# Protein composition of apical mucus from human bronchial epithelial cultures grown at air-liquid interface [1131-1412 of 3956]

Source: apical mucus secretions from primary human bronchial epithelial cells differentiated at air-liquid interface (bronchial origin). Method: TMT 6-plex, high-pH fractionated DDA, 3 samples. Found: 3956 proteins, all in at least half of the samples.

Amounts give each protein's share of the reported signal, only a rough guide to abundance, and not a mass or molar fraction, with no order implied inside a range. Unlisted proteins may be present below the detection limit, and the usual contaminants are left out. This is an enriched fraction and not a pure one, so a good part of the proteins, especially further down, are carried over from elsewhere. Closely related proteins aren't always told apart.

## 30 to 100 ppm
gene name,description,known location
ABCD3,ATP-binding cassette sub-family D member 3,peroxisome
ABHD14B,Putative protein-lysine deacylase ABHD14B,cytoplasm and nucleus
ACAT2,"Acetyl-CoA acetyltransferase, cytosolic",cytoplasm and cytosol
ACP1,Low molecular weight phosphotyrosine protein phosphatase,cytoplasm
ADA,Adenosine deaminase,cell membrane and cell junction
AGA,N(4)-(beta-N-acetylglucosaminyl)-L-asparaginase,lysosome
AGL,Glycogen debranching enzyme,cytoplasm
AIMP1,Aminoacyl tRNA synthase complex-interacting multifunctional protein 1,nucleus and cytoplasm
AKR7A2,Aflatoxin B1 aldehyde reductase member 2,mitochondrion and Golgi
ALDH1L1,Cytosolic 10-formyltetrahydrofolate dehydrogenase,cytoplasm and cytosol
ANP32B,Acidic leucine-rich nuclear phosphoprotein 32 family member B,nucleus and cytoplasm
AP1M2,AP-1 complex subunit mu-2,Golgi and cytoplasmic vesicle
APEX1,DNA repair nuclease/redox regulator APEX1,nucleus and nucleolus
API5,Apoptosis inhibitor 5,nucleus and cytoplasm
ARFGEF1,Brefeldin A-inhibited guanine nucleotide-exchange protein 1,cytoplasm and perinuclear region
ARL8A,ADP-ribosylation factor-like protein 8A,late endosome membrane and lysosome
ARRDC1,Arrestin domain-containing protein 1,cell membrane
ASRGL1,Isoaspartyl peptidase/L-asparaginase,cytoplasm
BDH2,Dehydrogenase/reductase SDR family member 6,cytoplasm
BLMH,Bleomycin hydrolase,cytoplasm and cytoplasmic granule
C1S,Complement C1s subcomponent,secreted and cell surface
CAB39L,Calcium-binding protein 39-like,
CACYBP,Calcyclin-binding protein,nucleus and cytoplasm
CAMK2D,Calcium/calmodulin-dependent protein kinase type II subunit delta,cell membrane and sarcolemma
CAPN13,Calpain-13,
CAPRIN1,Caprin-1,cytoplasm and cytoplasmic ribonucleoprotein granule
CARMIL1,F-actin-uncapping protein LRRC16A,cytoplasm and cytoskeleton
CARS1,"Cysteine--tRNA ligase, cytoplasmic",cytoplasm
CAT,Catalase,peroxisome
CCAR2,Cell cycle and apoptosis regulator protein 2,nucleus and cytoplasm
CD2AP,CD2-associated protein,cytoplasm and cytoskeleton
CD44,CD44 antigen,cell membrane and cell projection
CD82,CD82 antigen,cell membrane and cytoplasmic vesicle
CGN,Cingulin,cell junction and tight junction
CHCHD3,MICOS complex subunit MIC19,mitochondrion and cytoplasm
CHMP1A,Charged multivesicular body protein 1a,cytoplasm and endosome membrane
CHMP4C,Charged multivesicular body protein 4c,cytoplasm and cytosol
CHST6,Sulfotransferase,
CLCA4,Calcium-activated chloride channel regulator 4,cell membrane and apical cell membrane
CLIC5,Chloride intracellular channel protein 5,cytoplasm and cytoskeleton
CLINT1,Clathrin interactor 1,cytoplasm and perinuclear region
CLIP1,CAP-Gly domain-containing linker protein 1,cytoplasm and cytoskeleton
CLTA,Clathrin light chain A,cytoplasmic vesicle membrane and membrane
CLTB,Clathrin light chain B,cytoplasmic vesicle membrane and membrane
CMAS,N-acylneuraminate cytidylyltransferase,nucleus
CMBL,Carboxymethylenebutenolidase homolog,cytoplasm and cytosol
CNN3,Calponin-3,
COPS6,COP9 signalosome complex subunit 6,nucleus and cytoplasm
CORO2A,Coronin-2A,
COTL1,Coactosin-like protein,cytoplasm and cytoskeleton
CPA4,Carboxypeptidase A4,secreted
CRIP2,Cysteine-rich protein 2,
CRNN,Cornulin,cytoplasm
CRYZ,Quinone oxidoreductase,cytoplasm
CSDE1,Cold shock domain-containing protein E1,cytoplasm and stress granule
CSNK1G1,Casein kinase I isoform gamma-1,cytoplasm
CSNK1G3,Casein kinase I isoform gamma-3,cytoplasm
CTBP2,C-terminal-binding protein 2,nucleus and synapse
CTSO,Cathepsin O,lysosome
CUL1,Cullin-1,
CUL2,Cullin-2,nucleus
CUL5,Cullin-5,nucleus
CYB5R3,NADH-cytochrome b5 reductase 3,endoplasmic reticulum and mitochondrion
DBI,Acyl-CoA-binding protein,endoplasmic reticulum and Golgi
DCTN2,Dynactin subunit 2,cytoplasm and cytoskeleton
DCXR,L-xylulose reductase,membrane
DDAH2,Putative hydrolase DDAH2,cytoplasm and mitochondrion
DDT,D-dopachrome decarboxylase,cytoplasm
DNM1L,Dynamin-1-like protein,cytoplasm and cytosol
DOCK5,Dedicator of cytokinesis protein 5,cytoplasm and cell membrane
DUOX1,Dual oxidase 1,apical cell membrane
DYNC1LI2,Cytoplasmic dynein 1 light intermediate chain 2,cytoplasm and cytoskeleton
EDIL3,EGF-like repeat and discoidin I-like domain-containing protein 3,secreted
EIF3C,Eukaryotic translation initiation factor 3 subunit C,cytoplasm
EIF3H,Eukaryotic translation initiation factor 3 subunit H,cytoplasm
ELOC,Elongin-C,nucleus
EML2,Echinoderm microtubule-associated protein-like 2,cytoplasm and cytoskeleton
ENPP4,Bis(5'-adenosyl)-triphosphatase ENPP4,cell membrane
EPB41L1,Band 4.1-like protein 1,cytoplasm and cytoskeleton
ETF1,Eukaryotic peptide chain release factor subunit 1,cytoplasm
FAP,Prolyl endopeptidase FAP,cell surface and cell membrane
FBLN2,Fibulin-2,secreted and extracellular space
FDXR,"NADPH:adrenodoxin oxidoreductase, mitochondrial",mitochondrion
FHL2,Four and a half LIM domains protein 2,cytoplasm and nucleus
FKBP5,Peptidyl-prolyl cis-trans isomerase FKBP5,cytoplasm and nucleus
FNBP1L,Formin-binding protein 1-like,cytoplasm and cytoskeleton
FTL,Ferritin light chain,cytoplasmic vesicle and autophagosome
GATD3B,"Putative glutamine amidotransferase-like class 1 domain-containing protein 3B, mitochondrial",
GBP2,Guanylate-binding protein 2,cytoplasmic vesicle membrane and Golgi
GLRX3,Glutaredoxin-3,cytoplasm and cytosol
GNPDA1,Glucosamine-6-phosphate deaminase 1,cytoplasm
GPNMB,Transmembrane glycoprotein NMB,cell membrane and melanosome membrane
GPX1,Glutathione peroxidase 1,cytoplasm and mitochondrion
GPX3,Glutathione peroxidase 3,secreted
GRN,Progranulin,secreted and lysosome
GSTK1,Glutathione S-transferase kappa 1,peroxisome
HAPLN3,Hyaluronan and proteoglycan link protein 3,secreted and extracellular space
HLA-C,"HLA class I histocompatibility antigen, C alpha chain",cell membrane and endoplasmic reticulum
HLA-DRA,"HLA class II histocompatibility antigen, DR alpha chain",cell membrane and endoplasmic reticulum
HMGA1,High mobility group AT-hook 1,
HMGA1,High mobility group protein HMG-I/HMG-Y,nucleus and chromosome
HMGB3,High mobility group protein B3,nucleus and chromosome
HNRNPUL1,Heterogeneous nuclear ribonucleoprotein U-like protein 1,nucleus
HSD17B12,Very-long-chain 3-oxoacyl-CoA reductase,endoplasmic reticulum
HSPA13,Heat shock 70 kDa protein 13,microsome and endoplasmic reticulum
HSPA4L,Heat shock 70 kDa protein 4L,cytoplasm and nucleus
HTATIP2,Protein HTATIP2,cytoplasm
IDUA,Alpha-L-iduronidase,lysosome
IGFBP5,Insulin-like growth factor-binding protein 5,secreted and cytoplasm
IL1R1,Interleukin-1 receptor type 1,membrane and cell membrane
ILK,Scaffold protein ILK,cell junction and focal adhesion
IMPA1,Inositol monophosphatase 1,cytoplasm
ISG15,Ubiquitin-like protein ISG15,cytoplasm and secreted
ITFG1,T-cell immunomodulatory protein,secreted and membrane
ITGA2,Integrin alpha-2,membrane
ITGA3,Integrin alpha-3,cell membrane and cell projection
KLC1,Kinesin light chain 1,cell projection and growth cone
LACTB2,Endoribonuclease LACTB2,mitochondrion
LGALS9,Galectin-9,cytoplasm and nucleus
LMAN2,Vesicular integral-membrane protein VIP36,endoplasmic reticulum and Golgi
LONP1,"Lon protease homolog, mitochondrial",mitochondrion
LRP1,Prolow-density lipoprotein receptor-related protein 1,cell membrane and membrane
LUC7L,Putative RNA-binding protein Luc7-like 1,
LUC7L2,Putative RNA-binding protein Luc7-like 2,nucleus and nucleoplasm
LXN,Latexin,cytoplasm
LYPLA1,Acyl-protein thioesterase 1,cytoplasm and cell membrane
MACC1,Metastasis-associated in colon cancer protein 1,cytoplasm and nucleus
MAN2B2,Epididymis-specific alpha-mannosidase,secreted
MANF,Mesencephalic astrocyte-derived neurotrophic factor,secreted and endoplasmic reticulum
MAOA,Amine oxidase [flavin-containing] A,mitochondrion
MAPK3,Mitogen-activated protein kinase 3,cytoplasm and nucleus
MARCKS,Myristoylated alanine-rich C-kinase substrate,cell membrane and cytoplasm
MELTF,Melanotransferrin,cell membrane
MGAT1,"Alpha-1,3-mannosyl-glycoprotein 2-beta-N-acetylglucosaminyltransferase",Golgi and cytoplasm
MISP,Mitotic interactor and substrate of PLK1,cell junction and focal adhesion
MLEC,Malectin,endoplasmic reticulum
MPDZ,Multiple PDZ domain protein,cell membrane and apical cell membrane
MT-CO2,Cytochrome c oxidase subunit 2,mitochondrion
MYDGF,Myeloid-derived growth factor,secreted and endoplasmic reticulum
NACA,"Nascent polypeptide-associated complex subunit alpha, muscle-specific form",cytoplasm and nucleus
NAPA,Alpha-soluble NSF attachment protein,cell membrane
NCCRP1,F-box only protein 50,cytoplasm
NCSTN,Nicastrin,membrane and cytoplasmic vesicle membrane
NDUFS1,"NADH-ubiquinone oxidoreductase 75 kDa subunit, mitochondrial",mitochondrion
NF2,Merlin,cell projection and filopodium membrane
NNT,"NAD(P) transhydrogenase, mitochondrial",mitochondrion
NPC1,NPC intracellular cholesterol transporter 1,late endosome membrane and lysosome
NTN4,Netrin-4,secreted and extracellular space
NUCKS1,Nuclear ubiquitous casein and cyclin-dependent kinase substrate 1,nucleus and chromosome
OGDH,2-oxoglutarate dehydrogenase complex component E1,mitochondrion and nucleus
OPTN,Optineurin,cytoplasm and perinuclear region
PAK2,Serine/threonine-protein kinase PAK 2,cytoplasm and nucleus
PAPSS1,Bifunctional 3'-phosphoadenosine 5'-phosphosulfate synthase 1,
PARVA,Alpha-parvin,cell junction and focal adhesion
PCCA,"Propionyl-CoA carboxylase alpha chain, mitochondrial",mitochondrion
PCDH1,Protocadherin-1,cell junction and cell membrane
PCK2,"Phosphoenolpyruvate carboxykinase [GTP], mitochondrial",mitochondrion
PCMT1,Protein-L-isoaspartate(D-aspartate) O-methyltransferase,cytoplasm and cytosol
PCNA,Proliferating cell nuclear antigen,nucleus
PCYOX1,Prenylcysteine oxidase 1,lysosome
PFKM,"ATP-dependent 6-phosphofructokinase, muscle type",cytoplasm
PGLS,6-phosphogluconolactonase,cytoplasm
PGM3,Phosphoacetylglucosamine mutase,
PITRM1,"Presequence protease, mitochondrial",mitochondrion
PKP1,Plakophilin-1,cell junction and desmosome
PLAT,Tissue-type plasminogen activator,secreted and extracellular space
PLD1,Phospholipase D1,cytoplasm and perinuclear region
PLSCR1,Phospholipid scramblase 1,cell membrane and nucleus
PPA2,"Inorganic pyrophosphatase 2, mitochondrial",mitochondrion
PPCS,Phosphopantothenate--cysteine ligase,
PPIF,"Peptidyl-prolyl cis-trans isomerase F, mitochondrial",mitochondrion
PPP1CC,Serine/threonine-protein phosphatase PP1-gamma catalytic subunit,cytoplasm and nucleus
PPP2R2A,Serine/threonine-protein phosphatase 2A 55 kDa regulatory subunit B alpha isoform,
PPT1,Palmitoyl-protein thioesterase 1,lysosome and secreted
PROS1,Vitamin K-dependent protein S,secreted
PRPF8,Pre-mRNA-processing-splicing factor 8,nucleus
PRRC1,Protein PRRC1,Golgi and cytoplasm
PSMA5,Proteasome subunit alpha type-5,cytoplasm and nucleus
PSMB4,Proteasome subunit beta type-4,cytoplasm and nucleus
PSMB6,Proteasome subunit beta type-6,cytoplasm and nucleus
PSMB7,Proteasome subunit beta type-7,cytoplasm and nucleus
PSMB9,Proteasome subunit beta type-9,cytoplasm and nucleus
PSMC4,26S proteasome regulatory subunit 6B,cytoplasm and nucleus
PSMD5,26S proteasome non-ATPase regulatory subunit 5,
PSMD7,26S proteasome non-ATPase regulatory subunit 7,
PSMD8,26S proteasome non-ATPase regulatory subunit 8,
PTGES3,Prostaglandin E synthase 3,cytoplasm
PTK7,Inactive tyrosine-protein kinase 7,membrane and cell junction
PTPN23,Tyrosine-protein phosphatase non-receptor type 23,nucleus and cytoplasm
PURA,Transcriptional activator protein Pur-alpha,nucleus
PVR,Poliovirus receptor,cell membrane and secreted
RAB27A,Ras-related protein Rab-27A,membrane and melanosome
RABGGTA,Geranylgeranyl transferase type-2 subunit alpha,
RAP1GDS1,Rap1 GTPase-GDP dissociation stimulator 1,cytoplasm and cytosol
RBBP4,Histone-binding protein RBBP4,nucleus and chromosome
RBMX,"RNA-binding motif protein, X chromosome",nucleus
RBP1,Retinol-binding protein 1,cytoplasm and lipid droplet
RCC2,Protein RCC2,nucleus and nucleolus
RDH11,Retinol dehydrogenase 11,endoplasmic reticulum
RHCG,Ammonium transporter Rh type C,cell membrane and apical cell membrane
RHOB,Rho-related GTP-binding protein RhoB,late endosome membrane and cell membrane
RHOG,Rho-related GTP-binding protein RhoG,cell membrane
RPL14,Large ribosomal subunit protein eL14,cytoplasm
RPL18,Large ribosomal subunit protein eL18,cytoplasm and cytosol
RPL19,Large ribosomal subunit protein eL19,cytoplasm
RPL22,Large ribosomal subunit protein eL22,cytoplasm
RPL30,Large ribosomal subunit protein eL30,cytoplasm
RPL31,Large ribosomal subunit protein eL31,cytoplasm
RPL35,Large ribosomal subunit protein uL29,cytoplasm
RPL9,Large ribosomal subunit protein uL6,cytoplasm
RPS10,Small ribosomal subunit protein eS10,cytoplasm and nucleus
RPS14,Small ribosomal subunit protein uS11,cytoplasm and nucleus
RPS19,Small ribosomal subunit protein eS19,cytoplasm and nucleus
RPS23,Small ribosomal subunit protein uS12,cytoplasm and cytosol
RPS6KA1,Ribosomal protein S6 kinase alpha-1,nucleus and cytoplasm
RPS6KA3,Ribosomal protein S6 kinase alpha-3,nucleus and cytoplasm
RPSA,Small ribosomal subunit protein uS2,cell membrane and cytoplasm
SDC4,Syndecan-4,membrane and secreted
SDHB,"Succinate dehydrogenase [ubiquinone] iron-sulfur subunit, mitochondrial",mitochondrion
SEC14L2,SEC14-like protein 2,cytoplasm and nucleus
SEC24C,Protein transport protein Sec24C,cytoplasmic vesicle and copii-coated vesicle membrane
SEMA3A,Semaphorin-3A,secreted
SEMA3C,Semaphorin-3C,secreted
SERPINB9,Serpin B9,cytoplasm
SH2D4A,SH2 domain-containing protein 4A,cytoplasm
SH3BGRL,Adapter SH3BGRL,cytoplasm and cytosol
SH3GL1,Endophilin-A2,cytoplasm and early endosome membrane
SHANK2,SH3 and multiple ankyrin repeat domains protein 2,apical cell membrane and cytoplasm
SHMT2,"Serine hydroxymethyltransferase, mitochondrial",mitochondrion and cytoplasm
SLC25A1,"Tricarboxylate transport protein, mitochondrial",mitochondrion
SMPDL3A,Cyclic GMP-AMP phosphodiesterase SMPDL3A,secreted
SNRNP200,U5 small nuclear ribonucleoprotein 200 kDa helicase,nucleus
SNRNP70,U1 small nuclear ribonucleoprotein 70 kDa,nucleus and nucleoplasm
SNRPA,U1 small nuclear ribonucleoprotein A,nucleus
SNRPB2,U2 small nuclear ribonucleoprotein B'',nucleus
SNX1,Sorting nexin-1,endosome membrane and Golgi
SNX12,Sorting nexin-12,membrane
SNX33,Sorting nexin-33,cytoplasm and cytosol
SPON2,Spondin-2,secreted and extracellular space
SRP68,Signal recognition particle subunit SRP68,cytoplasm and nucleus
SRSF4,Serine/arginine-rich splicing factor 4,nucleus
SRSF6,Serine/arginine-rich splicing factor 6,nucleus
SSBP1,"Single-stranded DNA-binding protein, mitochondrial",mitochondrion
SSH3,Protein phosphatase Slingshot homolog 3,cytoplasm and cytoskeleton
STAMBP,STAM-binding protein,nucleus and membrane
STMN1,Stathmin,cytoplasm and cytoskeleton
STT3B,Dolichyl-diphosphooligosaccharide--protein glycosyltransferase subunit STT3B,endoplasmic reticulum
SUCLG2,"Succinate--CoA ligase [GDP-forming] subunit beta, mitochondrial",mitochondrion
SYTL5,Synaptotagmin-like protein 5,membrane
TECR,Very-long-chain enoyl-CoA reductase,endoplasmic reticulum
TENM4,Teneurin-4,cell membrane and cell projection
TFG,Protein TFG,endoplasmic reticulum
TFRC,Transferrin receptor protein 1,cell membrane and melanosome
TGOLN2,Trans-Golgi network integral membrane protein 2,cell membrane and Golgi
THOP1,Thimet oligopeptidase,cytoplasm
THRAP3,Thyroid hormone receptor-associated protein 3,nucleus and nucleoplasm
TJP1,Tight junction protein 1,cell membrane and cell junction
TJP3,Tight junction protein ZO-3,cell membrane and cell junction
TMED4,Transmembrane emp24 domain-containing protein 4,endoplasmic reticulum
TMED7,Transmembrane emp24 domain-containing protein 7,endoplasmic reticulum and Golgi
TMPRSS13,Transmembrane protease serine 13,cell membrane and secreted
TMPRSS2,Transmembrane protease serine 2,cell membrane and secreted
TMSB10,Thymosin beta-10,cytoplasm and cytoskeleton
TOMM70,Mitochondrial import receptor subunit TOM70,mitochondrion
TPP2,Tripeptidyl-peptidase 2,cytoplasm and nucleus
TPR,Nucleoprotein TPR,nucleus and nuclear pore complex
TRIM29,Tripartite motif-containing protein 29,cytoplasm and lysosome
TST,Thiosulfate sulfurtransferase,mitochondrion
TWF2,Twinfilin-2,cytoplasm and cytoskeleton
TXNDC5,Thioredoxin domain-containing protein 5,endoplasmic reticulum
TYMP,Thymidine phosphorylase,
UBA2,SUMO-activating enzyme subunit 2,cytoplasm and nucleus
UCHL3,Ubiquitin carboxyl-terminal hydrolase isozyme L3,cytoplasm
UNC45A,Protein unc-45 homolog A,cytoplasm and perinuclear region
UPF1,Regulator of nonsense transcripts 1,cytoplasm and p-body
UPK3BL1,Uroplakin-3b-like protein 1,membrane
USP9X,Ubiquitin carboxyl-terminal hydrolase 9X,cytoplasm and cytosol
VPS37B,Vacuolar protein sorting-associated protein 37B,late endosome membrane
WASF2,Actin-binding protein WASF2,cytoplasm and cytoskeleton
XPO7,Exportin-7,cytoplasm and nucleus
ZC3HAV1,Zinc finger CCCH-type antiviral protein 1,cytoplasm and nucleus
ZNF185,Zinc finger protein 185,cytoplasm and cytoskeleton